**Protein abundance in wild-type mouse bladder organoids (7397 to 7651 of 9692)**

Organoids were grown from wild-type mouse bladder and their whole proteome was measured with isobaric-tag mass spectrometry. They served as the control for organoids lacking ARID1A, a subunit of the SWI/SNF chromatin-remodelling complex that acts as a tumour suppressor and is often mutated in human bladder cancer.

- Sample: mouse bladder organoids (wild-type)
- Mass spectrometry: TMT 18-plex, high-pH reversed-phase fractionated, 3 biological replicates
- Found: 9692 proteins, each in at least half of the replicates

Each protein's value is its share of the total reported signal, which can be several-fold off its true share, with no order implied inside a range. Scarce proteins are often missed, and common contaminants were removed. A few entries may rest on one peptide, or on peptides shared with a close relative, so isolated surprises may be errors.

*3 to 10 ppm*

- 1110065P20Rik
- 4930503L19Rik
- Adgrl3
- Ago3
- Ak9
- Ank2
- Ap5b1
- Arf1
- Arhgap33
- Arln
- Armc5
- Aspm
- Atg14
- Atn1
- Axin1
- B3galnt2
- B3gat3
- Bace2
- Bach1
- BC034090
- Birc5
- Btbd10
- C130026I21Rik
- C130050O18Rik
- C2cd3
- Card6
- Cbll1
- Ccdc117
- Ccdc3
- Ccdc61
- Cd34
- Cdca7l
- Cdk2ap1
- Cdyl
- Ces2b
- Chsy1
- Cir1
- Cmc2
- Cnnm2
- Comtd1
- Coq3
- Cox10
- Cox18
- Cox20
- Cracdl
- Cry2
- Dapp1
- Dcaf15
- Dennd2d
- Dhx34
- Dnaaf2
- Dock4
- Dtnbp1
- Duoxa1
- E2f8
- Eif4a3l1
- Elf3
- Ell2
- Emb
- Entr1
- Eurl
- Eva1a
- Faap100
- Fam111a
- Fam171a1
- Fancg
- Fbxo42
- Fbxo45
- Fhit
- Fmc1
- Frmd4a
- Galk1
- Gatad1
- Glrx2
- Gm15446
- Gm19965
- Gm382
- Gm43738
- Gm56451
- Gm614
- Gmpr
- Gpat3
- Gpr158
- Gpsm2
- Gramd3
- Hace1
- Hexim2
- Hmgcll1
- Icmt
- Ids
- Ift52
- Inafm2
- Ino80e
- Ipmk
- Irak1
- Isoc2a
- Itpkb
- Jade3
- Jund
- Kansl1l
- Kctd9
- Kif18a
- Klb
- Klhl36
- Klhl8
- Krit1
- Laptm4a
- Lipt2
- Lmo4
- Lpin1
- Ltbp3
- Lurap1l
- Lyrm7
- Lzts1
- Mab21L3
- Mal2
- Maml1
- Mbip
- Mcrip2
- Mecp2
- Med7
- Med9
- Mfhas1
- Mfsd3
- Mgat3
- Mlh3
- Mplkip
- Mpped1
- Msantd3
- Mtco1
- Mtmr14
- Naa38
- Nfya
- Nipal4
- Nphp1
- Nrm
- Nudt22
- Osbpl7
- Osmr
- Pabpn1
- Padi1
- Pclo
- Pdf
- Pex10
- Pgm5
- Pip4p2
- Pip5k1c
- Plpp2
- Pnkd
- Pnp2
- Porcn
- Ppp1r16a
- Pramel33
- Prr9
- Prss27
- Psmg4
- Pxmp4
- Pygl
- Rab19
- Rab2b
- Rab34
- Rai1
- Rassf8
- Rbbp8nl
- Rest
- Rfxap
- Rnf115
- Rnf5
- Romo1
- Rpp14
- Rsbn1l
- Rundc1
- Sap30
- Schip1
- Sdhaf4
- Senp2
- Sesn2
- Sh3gl2
- Sh3rf2
- Sigirr
- Slc16a3
- Slc25a42
- Slc25a46
- Slc35c1
- Slc37a3
- Slc38a7
- Slc4a8
- Slc7a8
- Slc8a1
- Smyd4
- Snx29
- Sp110
- Spire2
- Ssbp3
- Stau2
- Stox2
- Tbc1d32
- Tbx2
- Tcf12
- Tcim
- Tcp11l2
- Tent2
- Tha1
- Timm10b
- Tk2
- Tlcd1
- Tm7sf3
- Tmco4
- Tmem131l
- Tmem177
- Tmem186
- Tmem87b
- Tmppe
- Top3a
- Tph1
- Tprg1
- Traf3
- Trim2
- Trim41
- Trim44
- Trim8
- Trmt2b
- Tsku
- Tstd3
- Ttc19
- Ttc23
- Ttc39c
- Tubb1
- Tubb2b
- Tulp4
- Tyro3
- Ube2s
- Ubxn2b
- Uchl1
- Ung
- Uqcc2
- Vamp2
- Vav2
- Wee1
- Whr1
- Zc3h3
- Zcchc17
- Zfand3
- Zfp111
- Zfp37
- Zfp748
- Zfp869
- Zfx
- Zfyve21
- Zhx3
- Znf451
- Znf507
- Znf629
- Znf703
- Zup1